# Oryctolagus cuniculus MMUT, Methylmalonyl-CoA isomerase [G1SQB1]

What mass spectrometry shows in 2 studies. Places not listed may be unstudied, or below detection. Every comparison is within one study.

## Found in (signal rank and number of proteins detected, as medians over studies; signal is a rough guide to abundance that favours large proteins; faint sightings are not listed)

  heart left ventricle: rank 260 of 4300 (1 study)
  liver (Oryctolagus cuniculus with Rabbit haemorrhagic disease virus): rank 320 of 1200 (1 study)
  liver: rank 350 of 1100 (1 study)